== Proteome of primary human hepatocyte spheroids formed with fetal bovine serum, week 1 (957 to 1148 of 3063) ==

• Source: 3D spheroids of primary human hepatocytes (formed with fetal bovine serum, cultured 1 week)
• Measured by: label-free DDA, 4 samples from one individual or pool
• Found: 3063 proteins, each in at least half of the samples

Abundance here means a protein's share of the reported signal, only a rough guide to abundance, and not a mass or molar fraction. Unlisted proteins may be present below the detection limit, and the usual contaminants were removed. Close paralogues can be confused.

rank,gene,protein,amount (%),seen in
957,EIF3F,Eukaryotic translation initiation factor 3 subunit F,0.017,4/4
958,VIM,Vimentin,0.017,4/4
959,SLC25A42,Mitochondrial coenzyme A transporter SLC25A42,0.017,4/4
960,ITGAV,Integrin alpha-V,0.017,4/4
961,ALAD,Delta-aminolevulinic acid dehydratase,0.017,4/4
962,DSG2,Desmoglein-2,0.017,4/4
963,PLEKHA6,Pleckstrin homology domain-containing family A member 6,0.017,4/4
964,PDCD6IP,Programmed cell death 6-interacting protein,0.017,4/4
965,PSMD2,26S proteasome non-ATPase regulatory subunit 2,0.017,4/4
966,APOM,Apolipoprotein M,0.016,4/4
967,ERP44,Endoplasmic reticulum resident protein 44,0.016,4/4
968,CHDH,"Choline dehydrogenase, mitochondrial",0.016,4/4
969,ADSL,Adenylosuccinate lyase,0.016,4/4
970,CPOX,"Oxygen-dependent coproporphyrinogen-III oxidase, mitochondrial",0.016,4/4
971,CAPZA1,F-actin-capping protein subunit alpha-1,0.016,4/4
972,ATP5PF,"ATP synthase peripheral stalk subunit F6, mitochondrial",0.016,4/4
973,CDC42,Cell division control protein 42 homolog,0.016,4/4
974,ITIH2,Inter-alpha-trypsin inhibitor heavy chain H2,0.016,4/4
975,DYNC1H1,Cytoplasmic dynein 1 heavy chain 1,0.016,4/4
976,EIF5,Eukaryotic translation initiation factor 5,0.016,4/4
977,SDHD,"Succinate dehydrogenase [ubiquinone] cytochrome b small subunit, mitochondrial",0.016,4/4
978,GALM,Galactose mutarotase,0.016,4/4
979,GART,Trifunctional purine biosynthetic protein adenosine-3,0.016,4/4
980,MLYCD,"Malonyl-CoA decarboxylase, mitochondrial",0.016,4/4
981,TOMM70,Mitochondrial import receptor subunit TOM70,0.016,4/4
982,PSAT1,Phosphoserine aminotransferase,0.016,4/4
983,MSRA,Mitochondrial peptide methionine sulfoxide reductase,0.016,4/4
984,GAA,Lysosomal alpha-glucosidase,0.016,4/4
985,TWF2,Twinfilin-2,0.016,4/4
986,AARS1,"Alanine--tRNA ligase, cytoplasmic",0.016,4/4
987,CYCS,Cytochrome c,0.016,4/4
988,GLOD4,Glyoxalase domain-containing protein 4,0.016,4/4
989,A1CF,APOBEC1 complementation factor,0.016,4/4
990,CHCHD3,MICOS complex subunit MIC19,0.016,4/4
991,RGN,Regucalcin,0.016,4/4
992,JUP,Junction plakoglobin,0.016,4/4
993,BCL2L13,Bcl-2-like protein 13,0.016,4/4
994,CYP8B1,7-alpha-hydroxycholest-4-en-3-one 12-alpha-hydroxylase,0.016,4/4
995,CYB5R1,NADH-cytochrome b5 reductase 1,0.016,4/4
996,GNPNAT1,Glucosamine 6-phosphate N-acetyltransferase,0.016,4/4
997,COQ9,"Ubiquinone biosynthesis protein COQ9, mitochondrial",0.016,4/4
998,FKBP3,Peptidyl-prolyl cis-trans isomerase FKBP3,0.016,4/4
999,FBLN1,Fibulin-1,0.016,4/4
1000,TMEM63A,Mechanosensitive cation channel TMEM63A,0.016,4/4
1001,USP5,Ubiquitin carboxyl-terminal hydrolase 5,0.016,4/4
1002,PDIA5,Protein disulfide-isomerase A5,0.015,4/4
1003,DDX3X,ATP-dependent RNA helicase DDX3X,0.015,4/4
1004,UFL1,E3 UFM1-protein ligase 1,0.015,4/4
1005,CTSA,Lysosomal protective protein,0.015,4/4
1006,NAPA,Alpha-soluble NSF attachment protein,0.015,4/4
1007,EPRS1,Bifunctional glutamate/proline--tRNA ligase,0.015,4/4
1008,RPL30,Large ribosomal subunit protein eL30,0.015,4/4
1009,OCIAD1,OCIA domain-containing protein 1,0.015,4/4
1010,CD81,CD81 antigen,0.015,4/4
1011,NDUFB9,NADH dehydrogenase [ubiquinone] 1 beta subcomplex subunit 9,0.015,4/4
1012,SRPRB,Signal recognition particle receptor subunit beta,0.015,4/4
1013,CDH2,Cadherin-2,0.015,4/4
1014,PRKAG1,5'-AMP-activated protein kinase subunit gamma-1,0.015,4/4
1015,RTRAF,"RNA transcription, translation and transport factor protein",0.015,4/4
1016,FLNA,Filamin-A,0.015,4/4
1017,SEPTIN2,Septin-2,0.015,4/4
1018,SRSF7,Serine/arginine-rich splicing factor 7,0.015,4/4
1019,FDXR,"NADPH:adrenodoxin oxidoreductase, mitochondrial",0.015,4/4
1020,NDUFS3,"NADH dehydrogenase [ubiquinone] iron-sulfur protein 3, mitochondrial",0.015,4/4
1021,NHERF1,Na(+)/H(+) exchange regulatory cofactor NHE-RF1,0.015,4/4
1022,EIF2S1,Eukaryotic translation initiation factor 2 subunit 1,0.015,4/4
1023,CBR4,3-oxoacyl-[acyl-carrier-protein] reductase,0.015,4/4
1024,EFHD1,EF-hand domain-containing protein D1,0.015,4/4
1025,ADSS1,Adenylosuccinate synthetase isozyme 1,0.015,4/4
1026,TECR,Very-long-chain enoyl-CoA reductase,0.015,4/4
1027,PGRMC2,Membrane-associated progesterone receptor component 2,0.015,4/4
1028,MTHFS,5-formyltetrahydrofolate cyclo-ligase,0.015,4/4
1029,ACTR2,Actin-related protein 2,0.015,4/4
1030,SUMF2,Inactive C-alpha-formylglycine-generating enzyme 2,0.015,4/4
1031,SORBS2,Sorbin and SH3 domain-containing protein 2,0.015,4/4
1032,SPCS2,Signal peptidase complex subunit 2,0.015,4/4
1033,PDHB,"Pyruvate dehydrogenase E1 component subunit beta, mitochondrial",0.015,4/4
1034,CRYM,Ketimine reductase mu-crystallin,0.015,4/4
1035,COX6A1,"Cytochrome c oxidase subunit 6A1, mitochondrial",0.015,4/4
1036,LIPC,Hepatic triacylglycerol lipase,0.015,4/4
1037,GRPEL1,"GrpE protein homolog 1, mitochondrial",0.015,4/4
1038,HEBP2,Heme-binding protein 2,0.015,4/4
1039,PGLS,6-phosphogluconolactonase,0.015,4/4
1040,PRKAR2A,cAMP-dependent protein kinase type II-alpha regulatory subunit,0.015,4/4
1041,RPL29,Large ribosomal subunit protein eL29,0.015,3/4
1042,AMBP,Protein AMBP,0.015,4/4
1043,SNX2,Sorting nexin-2,0.015,4/4
1044,F11R,Junctional adhesion molecule A,0.015,4/4
1045,RER1,Protein RER1,0.015,4/4
1046,CSRP1,Cysteine and glycine-rich protein 1,0.015,4/4
1047,MT-CYB,Cytochrome b,0.014,3/4
1048,RAC1/RAC3,Ras-related C3 botulinum toxin substrate 1,0.014,4/4
1049,SPP2,Secreted phosphoprotein 24,0.014,4/4
1050,PMPCB,Mitochondrial-processing peptidase subunit beta,0.014,4/4
1051,ECHDC1,Ethylmalonyl-CoA decarboxylase,0.014,4/4
1052,SRSF6,Serine/arginine-rich splicing factor 6,0.014,4/4
1053,KDELR2,ER lumen protein-retaining receptor 2,0.014,4/4
1054,UGGT1,UDP-glucose:glycoprotein glucosyltransferase 1,0.014,4/4
1055,MTX2,Metaxin-2,0.014,4/4
1056,VPS35,Vacuolar protein sorting-associated protein 35,0.014,4/4
1057,DAD1,Dolichyl-diphosphooligosaccharide--protein glycosyltransferase subunit DAD1,0.014,4/4
1058,SEC13,Protein SEC13 homolog,0.014,4/4
1059,EIF4E,Eukaryotic translation initiation factor 4E,0.014,4/4
1060,SSR3,Translocon-associated protein subunit gamma,0.014,4/4
1061,DECR2,"Peroxisomal 2,4-dienoyl-CoA reductase [(3E)-enoyl-CoA-producing]",0.014,4/4
1062,ZYX,Zyxin,0.014,4/4
1063,ANXA7,Annexin A7,0.014,4/4
1064,SNRPD3,Small nuclear ribonucleoprotein Sm D3,0.014,4/4
1065,MLEC,Malectin,0.014,4/4
1066,PSMB5,Proteasome subunit beta type-5,0.014,4/4
1067,ITGA1,Integrin alpha-1,0.014,4/4
1068,ISG15,Ubiquitin-like protein ISG15,0.014,4/4
1069,TSFM,"Elongation factor Ts, mitochondrial",0.014,4/4
1070,FTH1,Ferritin heavy chain,0.014,4/4
1071,AP2M1,AP-2 complex subunit mu,0.014,4/4
1072,RAB2A/RAB2B,Ras-related protein Rab-2A,0.014,4/4
1073,PSMD6,26S proteasome non-ATPase regulatory subunit 6,0.014,4/4
1074,ACSM3,"Acyl-coenzyme A synthetase ACSM3, mitochondrial",0.014,4/4
1075,MIX23,Protein MIX23,0.014,4/4
1076,QARS1,Glutamine--tRNA ligase,0.014,4/4
1077,FAM162A,Protein FAM162A,0.014,4/4
1078,PSMC1,26S proteasome regulatory subunit 4,0.014,4/4
1079,KPNB1,Importin subunit beta-1,0.014,4/4
1080,CORO1B,Coronin-1B,0.014,4/4
1081,PDXK,Pyridoxal kinase,0.014,4/4
1082,AQP9,Aquaporin-9,0.014,4/4
1083,KHDRBS1,"KH domain-containing, RNA-binding, signal transduction-associated protein 1",0.014,4/4
1084,VPS29,Vacuolar protein sorting-associated protein 29,0.014,4/4
1085,GLYATL1,Glycine N-acyltransferase-like protein 1,0.014,4/4
1086,CLYBL,"Citramalyl-CoA lyase, mitochondrial",0.014,4/4
1087,POLDIP2,Polymerase delta-interacting protein 2,0.014,4/4
1088,DNPEP,Aspartyl aminopeptidase,0.014,4/4
1089,DPP3,Dipeptidyl peptidase 3,0.014,4/4
1090,NACA,"Nascent polypeptide-associated complex subunit alpha, muscle-specific form",0.014,4/4
1091,ARPC3,Actin-related protein 2/3 complex subunit 3,0.014,4/4
1092,AFG3L2,Mitochondrial inner membrane m-AAA protease component AFG3L2,0.014,4/4
1093,RRAS2,Ras-related protein R-Ras2,0.014,4/4
1094,EIF1,Eukaryotic translation initiation factor 1,0.014,4/4
1095,UROD,Uroporphyrinogen decarboxylase,0.014,4/4
1096,AGPS,"Alkyldihydroxyacetonephosphate synthase, peroxisomal",0.013,4/4
1097,COMTD1,Catechol O-methyltransferase domain-containing protein 1,0.013,4/4
1098,ARL6IP5,PRA1 family protein 3,0.013,4/4
1099,ATAD3A,ATPase family AAA domain-containing protein 3A,0.013,4/4
1100,DHCR24,Delta(24)-sterol reductase,0.013,4/4
1101,NDUFA6,NADH dehydrogenase [ubiquinone] 1 alpha subcomplex subunit 6,0.013,4/4
1102,XPO1,Exportin-1,0.013,4/4
1103,PDHA1,"Pyruvate dehydrogenase E1 component subunit alpha, somatic form, mitochondrial",0.013,4/4
1104,ACOX3,Peroxisomal acyl-coenzyme A oxidase 3,0.013,4/4
1105,PSMD12,26S proteasome non-ATPase regulatory subunit 12,0.013,4/4
1106,HSPA4,Heat shock 70 kDa protein 4,0.013,4/4
1107,APEH,Acylamino-acid-releasing enzyme,0.013,4/4
1108,PSMC5,26S proteasome regulatory subunit 8,0.013,4/4
1109,STIM1,Stromal interaction molecule 1,0.013,4/4
1110,LACTB,"Serine beta-lactamase-like protein LACTB, mitochondrial",0.013,4/4
1111,FUS,RNA-binding protein FUS,0.013,4/4
1112,ORM1,Alpha-1-acid glycoprotein 1,0.013,4/4
1113,PKM,Pyruvate kinase PKM,0.013,4/4
1114,SUOX,"Sulfite oxidase, mitochondrial",0.013,4/4
1115,BCKDK,Branched-chain alpha-ketoacid dehydrogenase kinase,0.013,4/4
1116,SEPTIN9,Septin-9,0.013,4/4
1117,TM9SF3,Transmembrane 9 superfamily member 3,0.013,4/4
1118,ASAH1,Acid ceramidase,0.013,4/4
1119,FBXO2,F-box only protein 2,0.013,4/4
1120,ILF3,Interleukin enhancer-binding factor 3,0.013,4/4
1121,SRP72,Signal recognition particle subunit SRP72,0.013,4/4
1122,HTATIP2,Protein HTATIP2,0.013,4/4
1123,PCMT1,Protein-L-isoaspartate(D-aspartate) O-methyltransferase,0.013,4/4
1124,NDUFB4,NADH dehydrogenase [ubiquinone] 1 beta subcomplex subunit 4,0.013,4/4
1125,WARS1,"Tryptophan--tRNA ligase, cytoplasmic",0.013,4/4
1126,UBE2V1,Ubiquitin-conjugating enzyme E2 variant 1,0.013,4/4
1127,TIMM44,Mitochondrial import inner membrane translocase subunit TIM44,0.013,4/4
1128,EIF3I,Eukaryotic translation initiation factor 3 subunit I,0.013,4/4
1129,BCKDHB,"2-oxoisovalerate dehydrogenase subunit beta, mitochondrial",0.013,4/4
1130,GCLM,Glutamate--cysteine ligase regulatory subunit,0.013,4/4
1131,ALDOC,Fructose-bisphosphate aldolase C,0.013,4/4
1132,EIF4H,Eukaryotic translation initiation factor 4H,0.013,4/4
1133,TRIM25,E3 ubiquitin/ISG15 ligase TRIM25,0.013,4/4
1134,NDUFV2,"NADH dehydrogenase [ubiquinone] flavoprotein 2, mitochondrial",0.013,4/4
1135,GGCX,Vitamin K-dependent gamma-carboxylase,0.013,4/4
1136,ABCB7,"Iron-sulfur clusters transporter ABCB7, mitochondrial",0.013,4/4
1137,G3BP1,Ras GTPase-activating protein-binding protein 1,0.013,4/4
1138,STIP1,Stress-induced-phosphoprotein 1,0.013,4/4
1139,ERO1A,ERO1-like protein alpha,0.013,4/4
1140,OTUB1,Ubiquitin thioesterase OTUB1,0.013,4/4
1141,S100A13,Protein S100-A13,0.013,4/4
1142,NIPSNAP3A,Protein NipSnap homolog 3A,0.013,4/4
1143,GGT1/GGT2P/GGT3P,Glutathione hydrolase 1 proenzyme,0.013,4/4
1144,ASPDH,Aspartate dehydrogenase domain-containing protein,0.013,4/4
1145,XDH,Xanthine dehydrogenase/oxidase,0.013,4/4
1146,MMAB,Corrinoid adenosyltransferase MMAB,0.013,4/4
1147,DAO,D-amino-acid oxidase,0.013,4/4
1148,RPS26/RPS26P11,Small ribosomal subunit protein eS26,0.013,2/4